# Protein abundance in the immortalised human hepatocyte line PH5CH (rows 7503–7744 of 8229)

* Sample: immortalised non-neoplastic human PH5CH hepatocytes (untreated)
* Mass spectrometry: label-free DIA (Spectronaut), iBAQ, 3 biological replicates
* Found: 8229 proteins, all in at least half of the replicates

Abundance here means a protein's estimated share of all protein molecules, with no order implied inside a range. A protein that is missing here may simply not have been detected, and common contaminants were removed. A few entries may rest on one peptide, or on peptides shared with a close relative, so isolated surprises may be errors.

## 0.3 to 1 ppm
* (Lyso)-N-acylphosphatidylethanolamine lipase (ABHD4)
* Ankyrin-3 (ANK3)
* Rho GTPase-activating protein 24 (ARHGAP24)
* Rho GTPase-activating protein 39 (ARHGAP39)
* Arf-GAP with SH3 domain, ANK repeat and PH domain-containing protein 3 (ASAP3)
* Polycomb group protein ASXL1 (ASXL1)
* Caytaxin (ATCAY)
* B9 domain-containing protein 2 (B9D2)
* BBSome complex member BBS2 (BBS2)
* Serine/threonine-protein kinase B-raf (BRAF)
* F-box/WD repeat-containing protein 1A (BTRC)
* Calcineurin-binding protein cabin-1 (CABIN1)
* Calmodulin-lysine N-methyltransferase (CAMKMT)
* Caspase recruitment domain-containing protein 16 (CARD16)
* Caspase-10 (CASP10)
* Coiled-coil domain-containing protein 28A (CCDC28A)
* Coiled-coil alpha-helical rod protein 1 (CCHCR1)
* G1/S-specific cyclin-E2 (CCNE2)
* Cyclin-dependent kinase 11A (CDK11A)
* C-type lectin domain family 11 member A (CLEC11A)
* Casein kinase I isoform gamma-2 (CSNK1G2)
* Discoidin, CUB and LCCL domain-containing protein 1 (DCBLD1)
* Diacylglycerol kinase eta (DGKH)
* Protein DOP1B (DOP1B)
* Dynein light chain Tctex-type 3 (DYNLT3)
* Ephrin-B2 (EFNB2)
* Structure-specific endonuclease subunit EME1 (EME1)
* Ecotropic viral integration site 5 protein homolog (EVI5)
* Protein FAM76A (FAM76A)
* Fanconi anemia group A protein (FANCA)
* Fanconi anemia group B protein (FANCB)
* Fanconi anemia group G protein (FANCG)
* F-box/WD repeat-containing protein 5 (FBXW5)
* Protein fem-1 homolog B (FEM1B)
* FK506-binding protein-like (FKBPL)
* Glycogenin-2 (GYG2)
* Hepatocyte growth factor (HGF)
* Homologous recombination OB-fold protein (HROB)
* HSPB1-associated protein 1 (HSPBAP1)
* Alpha-L-iduronidase (IDUA)
* Interferon-induced protein with tetratricopeptide repeats 2 (IFIT2)
* Intraflagellar transport protein 88 homolog (IFT88)
* Immunoglobulin superfamily member 1 (IGSF1)
* Inhibitor of growth protein 2 (ING2)
* Chromatin-remodeling ATPase INO80 (INO80)
* Phosphatidylinositol 3,4,5-trisphosphate 5-phosphatase 1 (INPP5D)
* Inositol-pentakisphosphate 2-kinase (IPPK)
* Kit ligand (KITLG)
* Kelch-like protein 5 (KLHL5)
* Laminin subunit alpha-4 (LAMA4)
* La-related protein 1B (LARP1B)
* LIM domain kinase 1 (LIMK1)
* LIM domain kinase 2 (LIMK2)
* Lysosomal cobalamin transport escort protein LMBD1 (LMBRD1)
* Colorectal mutant cancer protein (MCC)
* tRNA N(3)-cytidine methyltransferase METTL6 (METTL6)
* Major facilitator superfamily domain-containing protein 6 (MFSD6)
* Mis18-binding protein 1 (MIS18BP1)
* Ras-related protein M-Ras (MRAS)
* Maestro heat-like repeat-containing protein family member 1 (MROH1)
* Methylenetetrahydrofolate reductase (NADPH) (MTHFR)
* Unconventional myosin-Vb (MYO5B)
* Neuralized-like protein 4 (NEURL4)
* Nuclear factor of activated T-cells, cytoplasmic 4 (NFATC4)
* BOS complex subunit NOMO1 (NOMO1)
* Nuclear exosome regulator NRDE2 (NRDE2)
* Neuropilin-2 (NRP2)
* Outer dense fiber protein 2 (ODF2)
* Olfactory receptor 6C1 (OR6C1)
* Protocadherin-9 (PCDH9)
* Peroxisome biogenesis factor 10 (PEX10)
* PH domain leucine-rich repeat-containing protein phosphatase 1 (PHLPP1)
* Phospholipase D1 (PLD1)
* Pleckstrin homology domain-containing family H member 2 (PLEKHH2)
* Phospholipid transfer protein (PLTP)
* Protein TMEPAI (PMEPA1)
* Protein phosphatase 1L (PPM1L)
* Protein phosphatase 1 regulatory subunit 35 (PPP1R35)
* Phosphatidylinositol 3,4,5-trisphosphate-dependent Rac exchanger 2 protein (PREX2)
* tRNA pseudouridine synthase-like 1 (PUSL1)
* Ras-related protein Rab-39B (RAB39B)
* E3 ubiquitin-protein ligase RLIM (RLIM)
* Regulator of microtubule dynamics protein 2 (RMDN2)
* E3 ubiquitin-protein ligase RNF168 (RNF168)
* E3 ubiquitin-protein ligase RNF6 (RNF6)
* Large ribosomal subunit protein eL42 (RPL36A)
* RING finger and SPRY domain-containing protein 1 (RSPRY1)
* Ribitol-5-phosphate xylosyltransferase 1 (RXYLT1)
* S100P-binding protein (S100PBP)
* Protein sel-1 homolog 3 (SEL1L3)
* Sentrin-specific protease 6 (SENP6)
* Swi5-dependent recombination DNA repair protein 1 homolog (SFR1)
* SH2 domain-containing protein 5 (SH2D5)
* Organic anion transporter 7 (SLC22A9)
* Zinc transporter ZIP9 (SLC39A9)
* Sodium-dependent neutral amino acid transporter SLC6A17 (SLC6A17)
* Sodium/hydrogen exchanger 1 (SLC9A1)
* Transcription factor Sp6 (SP6)
* Serine/arginine-rich splicing factor 8 (SRSF8)
* Calcium-responsive transactivator (SS18L1)
* Single-stranded DNA-binding protein 4 (SSBP4)
* Afadin- and alpha-actinin-binding protein (SSX2IP)
* Type 2 lactosamine alpha-2,3-sialyltransferase (ST3GAL6)
* STE20-related kinase adapter protein alpha (STRADA)
* Syntaxin-2 (STX2)
* Sushi domain-containing protein 2 (SUSD2)
* Transmembrane anterior posterior transformation protein 1 homolog (TAPT1)
* TBC1 domain family member 1 (TBC1D1)
* Transcriptional enhancer factor TEF-5 (TEAD3)
* Thrombomodulin (THBD)
* Transmembrane and coiled-coil domain-containing protein 3 (TMCO3)
* Transmembrane protein 181 (TMEM181)
* Tumor necrosis factor receptor superfamily member 21 (TNFRSF21)
* Trinucleotide repeat-containing gene 18 protein (TNRC18)
* TNF receptor-associated factor 3 (TRAF3)
* Short transient receptor potential channel 4-associated protein (TRPC4AP)
* Tetratricopeptide repeat protein 21B (TTC21B)
* Tetratricopeptide repeat protein 33 (TTC33)
* Tetratricopeptide repeat protein 7A (TTC7A)
* Tetratricopeptide repeat protein 9A (TTC9)
* Thioredoxin-interacting protein (TXNIP)
* Ubiquitin-like modifier-activating enzyme 7 (UBA7)
* Ubinuclein-1 (UBN1)
* WASH complex subunit 2C (WASHC2C)
* GATOR2 complex protein WDR24 (WDR24)
* Wee1-like protein kinase (WEE1)
* Zinc finger and BTB domain-containing protein 1 (ZBTB1)
* Zinc finger protein 277 (ZNF277)
* Zinc finger protein 564 (ZNF564)
* Zinc finger protein 595 (ZNF595)
* Zinc finger protein 646 (ZNF646)

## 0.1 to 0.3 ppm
* ADAMTS-like protein 4 (ADAMTSL4)
* Adhesion G protein-coupled receptor L2 (ADGRL2)
* Adenylosuccinate synthetase isozyme 1 (ADSS1)
* A-kinase anchor protein 5 (AKAP5)
* Activating molecule in BECN1-regulated autophagy protein 1 (AMBRA1)
* Ankyrin repeat and SAM domain-containing protein 3 (ANKS3)
* Anthrax toxin receptor 2 (ANTXR2)
* Adenomatous polyposis coli protein (APC)
* Rho GTPase-activating protein 26 (ARHGAP26)
* Rho guanine nucleotide exchange factor 5 (ARHGEF5)
* Cyclic AMP-dependent transcription factor ATF-3 (ATF3)
* Potassium-transporting ATPase alpha chain 1 (ATP4A)
* Beta-1,4 N-acetylgalactosaminyltransferase 1 (B4GALNT1)
* B-cell CLL/lymphoma 9 protein (BCL9)
* Transcription factor TFIIIB component B'' homolog (BDP1)
* C2 domain-containing protein 2 (C2CD2)
* Calcium-binding protein 39-like (CAB39L)
* Cell cycle progression protein 1 (CCPG1)
* Scavenger receptor cysteine-rich type 1 protein M160 (CD163L1)
* Cyclin-dependent kinase 19 (CDK19)
* Cell migration-inducing and hyaluronan-binding protein (CEMIP)
* CCR4-NOT transcription complex subunit 6 (CNOT6)
* Collagen alpha-1(X) chain (COL10A1)
* Procollagen galactosyltransferase 2 (COLGALT2)
* Centrosomal P4.1-associated protein (CPAP)
* Cyclic AMP-responsive element-binding protein 3-like protein 1 (CREB3L1)
* Cytochrome P450 4V2 (CYP4V2)
* DALR anticodon-binding domain-containing protein 3 (DALRD3)
* C-myc promoter-binding protein (DENND4A)
* Cytoplasmic dynein 2 heavy chain 1 (DYNC2H1)
* Extracellular matrix protein 1 (ECM1)
* Eukaryotic translation initiation factor 2-alpha kinase 1 (EIF2AK1)
* Epithelial-stromal interaction protein 1 (EPSTI1)
* Fucose-1-phosphate guanylyltransferase (FPGT)
* D-glucuronyl C5-epimerase (GLCE)
* Transcriptional activator GLI3 (GLI3)
* G protein-regulated inducer of neurite outgrowth 3 (GPRIN3)
* GRAM domain-containing protein 4 (GRAMD4)
* Homocysteine-responsive endoplasmic reticulum-resident ubiquitin-like domain member 2 protein (HERPUD2)
* Zinc finger protein 40 (HIVEP1)
* 4-hydroxy-2-oxoglutarate aldolase, mitochondrial (HOGA1)
* Immunoglobulin superfamily member 3 (IGSF3)
* Type II inositol 1,4,5-trisphosphate 5-phosphatase (INPP5B)
* BTB/POZ domain-containing protein KCTD2 (KCTD2)
* Lengsin (LGSN)
* Lutropin-choriogonadotropic hormone receptor (LHCGR)
* Serine/threonine-protein kinase LMTK2 (LMTK2)
* Low-density lipoprotein receptor-related protein 10 (LRP10)
* Low-density lipoprotein receptor-related protein 2 (LRP2)
* Beta-mannosidase (MANBA)
* Membrane-bound transcription factor site-2 protease (MBTPS2)
* MyoD family inhibitor domain-containing protein (MDFIC)
* Major facilitator superfamily domain-containing protein 9 (MFSD9)
* Mesoderm induction early response protein 2 (MIER2)
* Migration and invasion-inhibitory protein (MIIP)
* Max-binding protein MNT (MNT)
* MAGUK p55 subfamily member 7 (MPP7)
* Mucin-19 (MUC19)
* Multivesicular body subunit 12B (MVB12B)
* Neurobeachin-like protein 2 (NBEAL2)
* Nectin-1 (NECTIN1)
* Neuronal growth regulator 1 (NEGR1)
* Nuclear factor of activated T-cells, cytoplasmic 3 (NFATC3)
* Nephrocystin-4 (NPHP4)
* Nuclear receptor subfamily 2 group C member 1 (NR2C1)
* NUAK family SNF1-like kinase 1 (NUAK1)
* NUAK family SNF1-like kinase 2 (NUAK2)
* Platelet-derived growth factor C (PDGFC)
* PRKCA-binding protein (PICK1)
* E3 ubiquitin-protein ligase Praja-1 (PJA1)
* Urokinase plasminogen activator surface receptor (PLAUR)
* Paraneoplastic antigen-like protein 6A (PNMA6A)
* Rab11 family-interacting protein 2 (RAB11FIP2)
* Ras-related protein Rab-30 (RAB30)
* Ras association domain-containing protein 4 (RASSF4)
* Regulator of G-protein signaling 12 (RGS12)
* RUN domain-containing protein 1 (RUNDC1)
* Store-operated calcium entry-associated regulatory factor (SARAF)
* Succinate dehydrogenase assembly factor 1, mitochondrial (SDHAF1)
* Protein SERAC1 (SERAC1)
* Signal-induced proliferation-associated 1-like protein 1 (SIPA1L1)
* Thiamine transporter 2 (SLC19A3)
* Mitochondrial glutathione transporter SLC25A39 (SLC25A39)
* Mitochondrial outer membrane protein SLC25A46 (SLC25A46)
* Solute carrier family 35 member C2 (SLC35C2)
* Transcription factor Sp2 (SP2)
* Spatacsin (SPG11)
* Sterol regulatory element-binding protein 2 (SREBF2)
* Tectonin beta-propeller repeat-containing protein 2 (TECPR2)
* AP-4 complex accessory subunit Tepsin (TEPSIN)
* THAP domain-containing protein 3 (THAP3)
* Peroxynitrite isomerase THAP4 (THAP4)
* Transmembrane protein 51 (TMEM51)
* Protein TOPAZ1 (TOPAZ1)
* tRNA (cytosine(38)-C(5))-methyltransferase (TRDMT1)
* Tripartite motif-containing protein 2 (TRIM2)
* Tetratricopeptide repeat protein 31 (TTC31)
* Tubulin beta-8 chain (TUBB8)
* Gamma-tubulin complex component 5 (TUBGCP5)
* Thioredoxin domain-containing protein 16 (TXNDC16)
* Ubiquitin D (UBD)
* USP6 N-terminal-like protein (USP6NL)
* Vacuolar protein sorting-associated protein 54 (VPS54)
* WD repeat-containing protein 20 (WDR20)
* WD repeat-containing protein 35 (WDR35)
* WD repeat-containing protein 7 (WDR7)
* Xin actin-binding repeat-containing protein 1 (XIRP1)
* E3 SUMO-protein ligase ZBED1 (ZBED1)
* Palmitoyltransferase ZDHHC18 (ZDHHC18)
* Zinc finger protein 556 (ZNF556)
* Zinc finger protein 724 (ZNF724)